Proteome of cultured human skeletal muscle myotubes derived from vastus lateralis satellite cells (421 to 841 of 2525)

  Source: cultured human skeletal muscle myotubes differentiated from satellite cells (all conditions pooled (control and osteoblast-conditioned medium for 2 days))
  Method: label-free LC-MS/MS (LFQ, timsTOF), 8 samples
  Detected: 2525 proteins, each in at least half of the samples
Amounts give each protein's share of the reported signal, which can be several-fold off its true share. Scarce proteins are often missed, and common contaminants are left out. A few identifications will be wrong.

Prolyl 3-hydroxylase 1 (P3H1): 0.048%; LIM domain-binding protein 3 (LDB3): 0.048%; Dolichyl-diphosphooligosaccharide--protein glycosyltransferase subunit DAD1 (DAD1): 0.048%, detected in 7 of 8; Non-POU domain-containing octamer-binding protein (NONO): 0.048%; Aldo-keto reductase family 1 member A1 (AKR1A1): 0.048%; Proliferation-associated protein 2G4 (PA2G4): 0.048%; Fascin (FSCN1): 0.048%; Myelin expression factor 2 (MYEF2): 0.048%, detected in 7 of 8; GTP-binding nuclear protein Ran (RAN): 0.048%; Heat shock protein beta-2 (HSPB2): 0.048%; EH domain-containing protein 2 (EHD2): 0.048%; ADP/ATP translocase 2 (SLC25A5): 0.048%; Ras-related C3 botulinum toxin substrate 1 (RAC1): 0.048%; Microsomal glutathione S-transferase 1 (MGST1): 0.048%; Ras-related protein Rab-11B (RAB11B/RAB11A): 0.048%; Isochorismatase domain-containing protein 2 (ISOC2): 0.047%; Adipocyte plasma membrane-associated protein (APMAP): 0.047%; Eukaryotic translation initiation factor 5A-1 (EIF5A/EIF5AL1/EIF5A2): 0.047%; Peptidyl-prolyl cis-trans isomerase FKBP11 (FKBP11): 0.047%; Mitochondrial carrier homolog 2 (MTCH2): 0.047%; Signal peptide peptidase (HM13): 0.047%; Cytochrome c oxidase subunit 2 (MT-CO2): 0.047%.
ATP-dependent RNA helicase A (DHX9): 0.047%; Microtubule-actin cross-linking factor 1, isoforms 1/2/3/4/5 (MACF1): 0.047%; Caveolae-associated protein 2 (CAVIN2): 0.047%; Large ribosomal subunit protein uL16 (RPL10): 0.047%; Cytochrome c oxidase subunit 5B, mitochondrial (COX5B): 0.047%; Actin-related protein 2/3 complex subunit 4 (ARPC4): 0.046%; Transmembrane protein 43 (TMEM43): 0.046%; Ribosomal protein eL42-like (RPL36AL): 0.046%; Prolow-density lipoprotein receptor-related protein 1 (LRP1): 0.046%; B-cell receptor-associated protein 31 (BCAP31): 0.046%; Microtubule-associated protein 1A (MAP1A): 0.046%; Voltage-gated monoatomic cation channel TMEM109 (TMEM109): 0.046%, detected in 7 of 8; Zyxin (ZYX): 0.046%; Histone H2A.V (H2AZ2/H2AZ1): 0.046%; Glycine--tRNA ligase (GARS1): 0.046%; NADH dehydrogenase [ubiquinone] 1 beta subcomplex subunit 9 (NDUFB9): 0.046%; Reticulon-3 (RTN3): 0.046%; Sideroflexin-3 (SFXN3): 0.045%; Ubiquitin-like FUBI-ribosomal protein eS30 fusion protein (FAU): 0.045%; Heterogeneous nuclear ribonucleoprotein L (HNRNPL): 0.045%; F-actin-capping protein subunit alpha-2 (CAPZA2): 0.045%; Procollagen-lysine,2-oxoglutarate 5-dioxygenase 1 (PLOD1): 0.045%.
Cytochrome c oxidase subunit 5A, mitochondrial (COX5A): 0.045%; Hexokinase-1 (HK1): 0.045%; Thioredoxin (TXN): 0.045%; UDP-glucose 6-dehydrogenase (UGDH): 0.045%; Vinculin (VCL): 0.045%; Myotrophin (MTPN): 0.045%; Mannose-P-dolichol utilization defect 1 protein (MPDU1): 0.045%; Cytochrome c oxidase subunit 4 isoform 1, mitochondrial (COX4I1): 0.044%; Parkinson disease protein 7 (PARK7): 0.044%; S-formylglutathione hydrolase (ESD): 0.044%; Ras-related protein Rab-10 (RAB10): 0.044%; Inhibitor of nuclear factor kappa-B kinase-interacting protein (IKBIP): 0.044%; Myosin regulatory light chain 12A (MYL12A/MYL12B): 0.044%; Histone H1.4 (H1-4/H1-1): 0.044%; Creatine kinase M-type (CKM): 0.043%; Sterol carrier protein 2 (SCP2): 0.043%; Acetyl-CoA acetyltransferase, mitochondrial (ACAT1): 0.043%; Large ribosomal subunit protein eL24 (RPL24): 0.043%; Presequence protease, mitochondrial (PITRM1): 0.043%; Delta-1-pyrroline-5-carboxylate synthase (ALDH18A1): 0.042%; Cytochrome c oxidase subunit 6B1 (COX6B1): 0.042%; Four and a half LIM domains protein 1 (FHL1): 0.042%.
Peptidyl-prolyl cis-trans isomerase FKBP9 (FKBP9): 0.042%; Rho GDP-dissociation inhibitor 1 (ARHGDIA): 0.042%; Myosin-2 (MYH2): 0.042%; Sodium/potassium-transporting ATPase subunit beta-3 (ATP1B3): 0.042%; UDP-glucose:glycoprotein glucosyltransferase 1 (UGGT1): 0.042%; Tubulin alpha-1C chain (TUBA1C): 0.042%; Vacuolar protein sorting-associated protein 4A (VPS4A): 0.042%; NHP2-like protein 1 (SNU13): 0.042%; Heat shock protein beta-6 (HSPB6): 0.041%; Small ribosomal subunit protein eS17 (RPS17): 0.041%; 2-oxoglutarate dehydrogenase complex component E1 (OGDH): 0.041%; Amino acid transporter heavy chain SLC3A2 (SLC3A2): 0.041%; Heterogeneous nuclear ribonucleoprotein F (HNRNPF): 0.041%; LIM domain only protein 7 (LMO7): 0.041%; ATP-citrate synthase (ACLY): 0.041%; ATP-dependent RNA helicase DDX18 (DDX18): 0.041%; Lon protease homolog, mitochondrial (LONP1): 0.041%; Collagen alpha-2(VI) chain (COL6A2): 0.041%; Protein S100-A6 (S100A6): 0.041%; Protein transport protein Sec61 subunit alpha isoform 1 (SEC61A1/SEC61A2): 0.04%; C-C motif chemokine 22 (CCL22): 0.04%; Phosphoenolpyruvate carboxykinase [GTP], mitochondrial (PCK2): 0.04%.
Myeloid-derived growth factor (MYDGF): 0.04%; Probable ATP-dependent RNA helicase DDX17 (DDX17): 0.04%; Procollagen galactosyltransferase 1 (COLGALT1): 0.04%; Macrophage migration inhibitory factor (MIF): 0.04%; THO complex subunit 4 (ALYREF): 0.04%; Heterochromatin protein 1-binding protein 3 (HP1BP3): 0.04%; Cytochrome c oxidase subunit NDUFA4 (NDUFA4): 0.04%; Dysferlin (DYSF): 0.04%; Peroxisomal multifunctional enzyme type 2 (HSD17B4): 0.04%; DnaJ homolog subfamily B member 11 (DNAJB11): 0.04%; Ras-related protein Ral-A (RALA): 0.04%; Heat shock 70 kDa protein 1A (HSPA1A/HSPA1B): 0.04%; Large ribosomal subunit protein uL29 (RPL35): 0.039%; Small ubiquitin-related modifier 2 (SUMO2): 0.039%, detected in 6 of 8; Eukaryotic translation initiation factor 2 subunit 3 (EIF2S3/EIF2S3B): 0.039%; Aldehyde dehydrogenase X, mitochondrial (ALDH1B1): 0.039%; Nebulin (NEB): 0.039%; Protein AHNAK2 (AHNAK2): 0.039%; Tryptophan--tRNA ligase, cytoplasmic (WARS1): 0.039%; Sorting nexin-17 (SNX17): 0.039%, detected in 6 of 8; Protein RER1 (RER1): 0.039%; Pre-B-cell leukemia transcription factor-interacting protein 1 (PBXIP1): 0.039%.
Y-box-binding protein 3 (YBX3): 0.038%; Golgi-associated plant pathogenesis-related protein 1 (GLIPR2): 0.038%; Microtubule-associated protein 1B (MAP1B): 0.038%; Dynamin-1-like protein (DNM1L): 0.038%; Mitochondrial fission 1 protein (FIS1): 0.038%; Serum paraoxonase/arylesterase 2 (PON2): 0.038%; Basigin (BSG): 0.038%; Ornithine aminotransferase, mitochondrial (OAT): 0.038%; Leucine-rich PPR motif-containing protein, mitochondrial (LRPPRC): 0.038%; Probable glutathione peroxidase 8 (GPX8): 0.038%; V-type proton ATPase catalytic subunit A (ATP6V1A): 0.037%; ELAV-like protein 1 (ELAVL1): 0.037%; Proteasome subunit alpha type-6 (PSMA6): 0.037%; RNA-binding protein EWS (EWSR1): 0.037%, detected in 7 of 8; Insulin-like growth factor-binding protein 7 (IGFBP7): 0.037%; Ragulator complex protein LAMTOR1 (LAMTOR1): 0.037%; Valine--tRNA ligase (VARS1): 0.037%; Cadherin-13 (CDH13): 0.037%; Sulfide:quinone oxidoreductase, mitochondrial (SQOR): 0.037%; Dynactin subunit 2 (DCTN2): 0.037%; Protein-lysine 6-oxidase (LOX): 0.037%; Collagen alpha-1(XII) chain (COL12A1): 0.037%.
Echinoderm microtubule-associated protein-like 4 (EML4): 0.036%; Tumor protein D54 (TPD52L2): 0.036%; Eukaryotic translation initiation factor 3 subunit F (EIF3F): 0.036%; Caprin-1 (CAPRIN1): 0.036%; T-complex protein 1 subunit epsilon (CCT5): 0.036%; Small nuclear ribonucleoprotein G (SNRPG/SNRPGP15): 0.036%, detected in 7 of 8; Protein FAM3C (FAM3C): 0.036%; Fatty acid synthase (FASN): 0.036%; BOS complex subunit NCLN (NCLN): 0.036%; 26S proteasome non-ATPase regulatory subunit 1 (PSMD1): 0.036%; ADP-ribosylation factor-like protein 8B (ARL8B): 0.036%; Phosphatidylinositol-binding clathrin assembly protein (PICALM): 0.036%; Scaffold protein ILK (ILK): 0.036%; NAD(P) transhydrogenase, mitochondrial (NNT): 0.036%; Very-long-chain 3-oxoacyl-CoA reductase (HSD17B12): 0.036%; Creatine kinase B-type (CKB): 0.036%; Junctional sarcoplasmic reticulum protein 1 (JSRP1): 0.036%; Multifunctional procollagen lysine hydroxylase and glycosyltransferase LH3 (PLOD3): 0.036%; Membrane-associated progesterone receptor component 1 (PGRMC1): 0.036%; Beta-hexosaminidase subunit beta (HEXB): 0.036%; Cytochrome c (CYCS): 0.036%; Complement component 1 Q subcomponent-binding protein, mitochondrial (C1QBP): 0.036%, detected in 7 of 8.
ATP synthase peripheral stalk subunit F6, mitochondrial (ATP5PF): 0.036%; Proteasome subunit beta type-1 (PSMB1): 0.036%; Cytosolic 10-formyltetrahydrofolate dehydrogenase (ALDH1L1): 0.035%; NADH dehydrogenase [ubiquinone] 1 alpha subcomplex subunit 9, mitochondrial (NDUFA9): 0.035%; ATP synthase F(0) complex subunit k, mitochondrial (ATP5MK): 0.035%; 14-3-3 protein beta/alpha (YWHAB): 0.035%; T-complex protein 1 subunit beta (CCT2): 0.035%; Nicotinamide N-methyltransferase (NNMT): 0.035%; Syntaxin-7 (STX7): 0.035%; DnaJ homolog subfamily B member 4 (DNAJB4): 0.035%; Integrin alpha-6 (ITGA6): 0.035%; Zinc finger CCCH-type antiviral protein 1 (ZC3HAV1): 0.035%; NADH dehydrogenase [ubiquinone] 1 alpha subcomplex subunit 8 (NDUFA8): 0.035%; Myosin-binding protein H (MYBPH): 0.035%; Enhancer of rudimentary homolog (ERH): 0.034%; Cullin-associated NEDD8-dissociated protein 1 (CAND1): 0.034%; X-ray repair cross-complementing protein 6 (XRCC6): 0.034%; Hydroxysteroid dehydrogenase-like protein 2 (HSDL2): 0.034%; Plasma membrane calcium-transporting ATPase 1 (ATP2B1): 0.034%; Ragulator complex protein LAMTOR3 (LAMTOR3): 0.034%; Cytoplasmic dynein 1 intermediate chain 2 (DYNC1I2): 0.034%; Receptor expression-enhancing protein 5 (REEP5): 0.034%.
Spliceosome RNA helicase DDX39B (DDX39B): 0.034%; Fibrillin-1 (FBN1): 0.034%; Protein S100-A13 (S100A13): 0.034%; Caveolae-associated protein 4 (CAVIN4): 0.034%; Actin-related protein 2 (ACTR2): 0.034%; Four and a half LIM domains protein 2 (FHL2): 0.033%; Glycogen phosphorylase, brain form (PYGB): 0.033%; Annexin A4 (ANXA4): 0.033%; Transmembrane 9 superfamily member 3 (TM9SF3): 0.033%; Synaptopodin 2-like protein (SYNPO2L): 0.033%; Microtubule-associated protein RP/EB family member 1 (MAPRE1): 0.033%; Small ribosomal subunit protein eS21 (RPS21): 0.033%; Ras GTPase-activating-like protein IQGAP1 (IQGAP1): 0.033%; Protein transport protein Sec23A (SEC23A): 0.033%; 26S proteasome non-ATPase regulatory subunit 6 (PSMD6): 0.033%; Beta-2-microglobulin (B2M): 0.033%; Mitochondrial 10-formyltetrahydrofolate dehydrogenase (ALDH1L2): 0.033%; Transketolase (TKT): 0.033%; Lupus La protein (SSB): 0.033%; Adenylate kinase isoenzyme 1 (AK1): 0.033%; AP-2 complex subunit beta (AP2B1): 0.033%; Fibulin-2 (FBLN2): 0.033%.
Lysosome-associated membrane glycoprotein 2 (LAMP2): 0.033%; RNA-splicing ligase RtcB homolog (RTCB): 0.033%; Endoplasmic reticulum resident protein 44 (ERP44): 0.032%; AP-2 complex subunit alpha-1 (AP2A1): 0.032%; Ras-related protein Rab-5C (RAB5C): 0.032%; Proteasome subunit alpha type-5 (PSMA5): 0.032%; Peptidyl-tRNA hydrolase 2, mitochondrial (PTRH2): 0.032%; Catenin alpha-1 (CTNNA1): 0.032%; Lysine--tRNA ligase (KARS1): 0.032%; Cytochrome b-c1 complex subunit Rieske, mitochondrial (UQCRFS1/UQCRFS1P1): 0.032%; Protein FAM162A (FAM162A): 0.032%; Pyrroline-5-carboxylate reductase 1, mitochondrial (PYCR1): 0.032%; Importin-5 (IPO5): 0.032%; Heterogeneous nuclear ribonucleoprotein R (HNRNPR): 0.032%; Alpha-aminoadipic semialdehyde dehydrogenase (ALDH7A1): 0.032%; Aspartyl/asparaginyl beta-hydroxylase (ASPH): 0.032%; Far upstream element-binding protein 2 (KHSRP): 0.032%; NAD(P)H dehydrogenase [quinone] 1 (NQO1): 0.032%; Coatomer subunit beta (COPB1): 0.032%; 4-trimethylaminobutyraldehyde dehydrogenase (ALDH9A1): 0.032%; Mannosyl-oligosaccharide glucosidase (MOGS): 0.032%; Serine-threonine kinase receptor-associated protein (STRAP): 0.032%.
Cation-dependent mannose-6-phosphate receptor (M6PR): 0.031%; Atlastin-3 (ATL3): 0.031%; UTP--glucose-1-phosphate uridylyltransferase (UGP2): 0.031%; Bifunctional glutamate/proline--tRNA ligase (EPRS1): 0.031%; Kinesin-1 heavy chain (KIF5B): 0.031%; Calpain small subunit 1 (CAPNS1): 0.031%; Glutathione S-transferase omega-1 (GSTO1): 0.031%; Small ribosomal subunit protein uS12 (RPS23): 0.031%; Glyoxylate reductase/hydroxypyruvate reductase (GRHPR): 0.031%; Pyruvate dehydrogenase E1 component subunit alpha, somatic form, mitochondrial (PDHA1): 0.031%; Single-stranded DNA-binding protein, mitochondrial (SSBP1): 0.031%; Ras-related protein Rab-1B (RAB1B/RAB1C): 0.031%; Endonuclease domain-containing 1 protein (ENDOD1): 0.031%; Integrin alpha-7 (ITGA7): 0.031%; Heterogeneous nuclear ribonucleoprotein A/B (HNRNPAB): 0.031%; Erlin-2 (ERLIN2): 0.031%; Eukaryotic translation initiation factor 4 gamma 1 (EIF4G1): 0.031%; Asparagine--tRNA ligase, cytoplasmic (NARS1): 0.031%; 26S proteasome non-ATPase regulatory subunit 11 (PSMD11): 0.031%; 14-3-3 protein eta (YWHAH): 0.031%; Golgi apparatus protein 1 (GLG1): 0.031%; Serine/arginine-rich splicing factor 1 (SRSF1): 0.031%.
NADH-ubiquinone oxidoreductase 75 kDa subunit, mitochondrial (NDUFS1): 0.03%; TIR domain-containing adapter molecule 2 (TICAM2/TMED7): 0.03%; 5'-nucleotidase (NT5E): 0.03%; Lamin-B2 (LMNB2): 0.03%; Guanine nucleotide-binding protein subunit alpha-11 (GNA11): 0.03%; Aminoacyl tRNA synthase complex-interacting multifunctional protein 1 (AIMP1): 0.03%; Serine/arginine-rich splicing factor 6 (SRSF6): 0.03%; Large ribosomal subunit protein eL38 (RPL38): 0.03%; General vesicular transport factor p115 (USO1): 0.03%; NADH dehydrogenase [ubiquinone] iron-sulfur protein 8, mitochondrial (NDUFS8): 0.03%; Heterogeneous nuclear ribonucleoprotein U-like protein 2 (HNRNPUL2): 0.03%; Signal recognition particle 9 kDa protein (SRP9): 0.03%, detected in 7 of 8; Non-selective voltage-gated ion channel VDAC3 (VDAC3): 0.03%; Serine/arginine-rich splicing factor 7 (SRSF7): 0.03%; Adenosylhomocysteinase (AHCY): 0.03%; Proteasome subunit alpha type-3 (PSMA3): 0.03%; Lamin-B1 (LMNB1): 0.03%; Adenylyl cyclase-associated protein 2 (CAP2): 0.03%; Lysosomal alpha-glucosidase (GAA): 0.03%; Dynein light chain roadblock-type 1 (DYNLRB1/DYNLRB2): 0.03%; Integrin alpha-5 (ITGA5): 0.03%; Transmembrane protein 119 (TMEM119): 0.03%.
AP-2 complex subunit mu (AP2M1): 0.03%; Ubiquitin-like protein NEDD8 (NEDD8): 0.03%; T-complex protein 1 subunit eta (CCT7): 0.03%; Large ribosomal subunit protein eL33 (RPL35A): 0.03%; Protein PML (PML): 0.03%; Secretory carrier-associated membrane protein 1 (SCAMP1): 0.029%; Collagen alpha-1(V) chain (COL5A1): 0.029%; DNA-dependent protein kinase catalytic subunit (PRKDC): 0.029%; Glycosyltransferase 8 domain-containing protein 1 (GLT8D1): 0.029%; Cation-independent mannose-6-phosphate receptor (IGF2R): 0.029%; Eukaryotic translation initiation factor 3 subunit I (EIF3I): 0.029%; ATP-dependent 6-phosphofructokinase, platelet type (PFKP): 0.029%; Small nuclear ribonucleoprotein Sm D2 (SNRPD2): 0.029%; Beta-galactosidase (GLB1): 0.029%; Protein S100-A16 (S100A16): 0.029%; NADH dehydrogenase [ubiquinone] flavoprotein 1, mitochondrial (NDUFV1): 0.029%; Adenosine 5'-monophosphoramidase HINT1 (HINT1): 0.029%; Coatomer subunit gamma-1 (COPG1): 0.029%; Band 4.1-like protein 2 (EPB41L2): 0.029%; Glucose-6-phosphate 1-dehydrogenase (G6PD): 0.029%; Voltage-dependent calcium channel subunit alpha-2/delta-1 (CACNA2D1): 0.029%; Putative hydrolase DDAH2 (DDAH2): 0.029%.
Armadillo repeat-containing X-linked protein 3 (ARMCX3): 0.029%; 26S proteasome regulatory subunit 4 (PSMC1): 0.029%; Microtubule-associated protein 1S (MAP1S): 0.029%, detected in 6 of 8; Serine/threonine-protein phosphatase PP1-alpha catalytic subunit (PPP1CA): 0.029%; Cytochrome c oxidase subunit 6A1, mitochondrial (COX6A1): 0.028%; T-complex protein 1 subunit alpha (TCP1): 0.028%; 26S proteasome regulatory subunit 6A (PSMC3): 0.028%; 26S proteasome regulatory subunit 10B (PSMC6): 0.028%; Putative heat shock protein HSP 90-beta 2 (HSP90AB2P): 0.028%; Lysosomal alpha-mannosidase (MAN2B1): 0.028%; Cathepsin Z (CTSZ): 0.028%; 26S proteasome regulatory subunit 7 (PSMC2): 0.028%; Surfeit locus protein 4 (SURF4): 0.028%; Ras GTPase-activating protein-binding protein 1 (G3BP1): 0.028%; 2',3'-cyclic-nucleotide 3'-phosphodiesterase (CNP): 0.028%; Sideroflexin-1 (SFXN1): 0.028%; Arginine--tRNA ligase, cytoplasmic (RARS1): 0.028%; Small ribosomal subunit protein uS19 (RPS15): 0.028%; Stress-induced-phosphoprotein 1 (STIP1): 0.028%; CD166 antigen (ALCAM): 0.028%; Proteasome subunit alpha type-7 (PSMA7): 0.028%; Phospholipase A-2-activating protein (PLAA): 0.028%.
Ras-related protein Rab-18 (RAB18): 0.028%; V-type proton ATPase subunit E 1 (ATP6V1E1): 0.028%; Glypican-1 (GPC1): 0.028%; Small nuclear ribonucleoprotein Sm D1 (SNRPD1): 0.028%; Cytochrome c1, heme protein, mitochondrial (CYC1): 0.028%; Kinectin (KTN1): 0.028%; Actin-related protein 2/3 complex subunit 1B (ARPC1B): 0.027%; EH domain-containing protein 1 (EHD1): 0.027%; Ribosomal L1 domain-containing protein 1 (RSL1D1): 0.027%; Serine/threonine-protein phosphatase PP1-beta catalytic subunit (PPP1CB): 0.027%; Rho GTPase-activating protein 1 (ARHGAP1): 0.027%; Acyl-coenzyme A thioesterase 13 (ACOT13): 0.027%; Heat shock 70 kDa protein 4 (HSPA4): 0.027%; Cadherin-2 (CDH2): 0.027%; Large ribosomal subunit protein bL12m (MRPL12): 0.027%; 26S proteasome non-ATPase regulatory subunit 4 (PSMD4): 0.027%; D-3-phosphoglycerate dehydrogenase (PHGDH): 0.027%; ATP synthase F(0) complex subunit e, mitochondrial (ATP5ME): 0.027%; Eukaryotic translation initiation factor 6 (EIF6): 0.027%; Delta-sarcoglycan (SGCD): 0.027%; Polyadenylate-binding protein 1 (PABPC1): 0.027%; NADH dehydrogenase [ubiquinone] iron-sulfur protein 7, mitochondrial (NDUFS7): 0.027%.
Aldo-keto reductase family 1 member B1 (AKR1B1): 0.027%; DNA repair nuclease/redox regulator APEX1 (APEX1): 0.027%; Sorbin and SH3 domain-containing protein 2 (SORBS2): 0.027%; Transformer-2 protein homolog beta (TRA2B): 0.027%; Cytoplasmic dynein 1 light intermediate chain 2 (DYNC1LI2): 0.027%; U1 small nuclear ribonucleoprotein A (SNRPA): 0.027%; RNA-binding protein FUS (FUS): 0.027%; Ras suppressor protein 1 (RSU1): 0.027%; Heat shock protein 75 kDa, mitochondrial (TRAP1): 0.027%; KH domain-containing, RNA-binding, signal transduction-associated protein 1 (KHDRBS1): 0.026%; Angiopoietin-related protein 2 (ANGPTL2): 0.026%, detected in 5 of 8; Procathepsin L (CTSL): 0.026%, detected in 7 of 8; Glutamine amidotransferase-like class 1 domain-containing protein 3, mitochondrial (GATD3): 0.026%; Alcohol dehydrogenase class-3 (ADH5): 0.026%; Lysosomal protective protein (CTSA): 0.026%; Golgi reassembly-stacking protein 2 (GORASP2): 0.026%; Proteasome subunit alpha type-1 (PSMA1): 0.026%; UV excision repair protein RAD23 homolog B (RAD23B): 0.026%; Intermembrane lipid transfer protein VPS13C (VPS13C): 0.026%; Membrane-bound acylglycerophosphatidylinositol O-acyltransferase MBOAT7 (MBOAT7): 0.026%; Metalloproteinase inhibitor 1 (TIMP1): 0.026%; Methionine--tRNA ligase, cytoplasmic (MARS1): 0.026%.
Dolichyl-diphosphooligosaccharide--protein glycosyltransferase subunit STT3A (STT3A): 0.026%; 3-hydroxyisobutyrate dehydrogenase, mitochondrial (HIBADH): 0.026%; Thioredoxin-related transmembrane protein 1 (TMX1): 0.026%; Isocitrate dehydrogenase [NAD] subunit alpha, mitochondrial (IDH3A): 0.026%; Myosin regulatory light chain 2, ventricular/cardiac muscle isoform (MYL2): 0.026%; Basement membrane-specific heparan sulfate proteoglycan core protein (HSPG2): 0.026%; Coatomer subunit delta (ARCN1): 0.026%; Cytochrome c oxidase copper chaperone (COX17): 0.026%, detected in 7 of 8; Protein MEMO1 (MEMO1): 0.026%, detected in 5 of 8; Succinate--CoA ligase [ADP-forming] subunit beta, mitochondrial (SUCLA2): 0.025%; TATA-binding protein-associated factor 2N (TAF15): 0.025%; N-acetylneuraminate-9-phosphate synthase (NANS): 0.025%; Hsc70-interacting protein (ST13/ST13P4/ST13P5): 0.025%; 3-ketoacyl-CoA thiolase, peroxisomal (ACAA1): 0.025%; Stathmin (STMN1): 0.025%; Vesicle transport protein GOT1B (GOLT1B): 0.025%; Endoplasmic reticulum transmembrane helix translocase (ATP13A1): 0.025%; V-type proton ATPase subunit B, brain isoform (ATP6V1B2): 0.025%; Sarcoplasmic reticulum histidine-rich calcium-binding protein (HRC): 0.025%; Succinate dehydrogenase [ubiquinone] flavoprotein subunit, mitochondrial (SDHA): 0.025%; Ras-related protein Rab-21 (RAB21): 0.025%; Ras-related protein R-Ras (RRAS): 0.025%.
Coatomer subunit alpha (COPA): 0.025%; GTP:AMP phosphotransferase AK3, mitochondrial (AK3): 0.025%; NADH dehydrogenase [ubiquinone] 1 alpha subcomplex subunit 5 (NDUFA5): 0.025%; Coatomer subunit beta' (COPB2): 0.025%; Chromobox protein homolog 3 (CBX3): 0.025%; Small ribosomal subunit protein uS17m (MRPS17): 0.025%, detected in 7 of 8; Mitochondrial import receptor subunit TOM22 homolog (TOMM22): 0.025%; BAG family molecular chaperone regulator 2 (BAG2): 0.025%; 26S proteasome non-ATPase regulatory subunit 2 (PSMD2): 0.025%; Putative divalent cation/proton antiporter TMEM165 (TMEM165): 0.025%; PDZ and LIM domain protein 7 (PDLIM7): 0.025%; A-kinase anchor protein 12 (AKAP12): 0.025%; 26S proteasome regulatory subunit 6B (PSMC4): 0.025%; Translationally-controlled tumor protein (TPT1): 0.025%; Calsequestrin-2 (CASQ2): 0.025%; Glutathione S-transferase 3, mitochondrial (MGST3): 0.025%; TP53-binding protein 1 (TP53BP1): 0.025%; Tropomodulin-1 (TMOD1): 0.025%; Polypeptide N-acetylgalactosaminyltransferase 2 (GALNT2): 0.025%; Heat shock protein beta-8 (HSPB8): 0.025%; Ragulator complex protein LAMTOR5 (LAMTOR5): 0.025%; Eukaryotic initiation factor 4A-II (EIF4A2): 0.025%.
Protein LYRIC (MTDH): 0.025%; Succinate dehydrogenase [ubiquinone] iron-sulfur subunit, mitochondrial (SDHB): 0.024%; Periostin (POSTN): 0.024%; Vesicle-associated membrane protein-associated protein B/C (VAPB): 0.024%; Protein transport protein Sec61 subunit gamma (SEC61G): 0.024%; PDZ and LIM domain protein 4 (PDLIM4): 0.024%; Far upstream element-binding protein 1 (FUBP1): 0.024%; RuvB-like 2 (RUVBL2): 0.024%; 1,4-alpha-glucan-branching enzyme (GBE1): 0.024%; Reticulon-2 (RTN2): 0.024%; 26S proteasome non-ATPase regulatory subunit 3 (PSMD3): 0.024%; Fermitin family homolog 2 (FERMT2): 0.024%; Calpain-2 catalytic subunit (CAPN2): 0.024%; Calcium/calmodulin-dependent protein kinase type II subunit delta (CAMK2D): 0.024%; Peptidyl-prolyl cis-trans isomerase FKBP3 (FKBP3): 0.024%; Large ribosomal subunit protein eL31 (RPL31): 0.024%; RNA-binding protein FXR1 (FXR1): 0.024%; Heparan sulfate 2-O-sulfotransferase 1 (HS2ST1): 0.024%; Lamina-associated polypeptide 2, isoforms beta/gamma (TMPO): 0.024%; Protein transport protein Sec31A (SEC31A): 0.024%; Beta-1-syntrophin (SNTB1): 0.024%; Transducin beta-like protein 2 (TBL2): 0.024%.
Vesicle-fusing ATPase (NSF): 0.024%; Heterogeneous nuclear ribonucleoprotein D-like (HNRNPDL): 0.024%; Actin-related protein 2/3 complex subunit 1A (ARPC1A): 0.024%.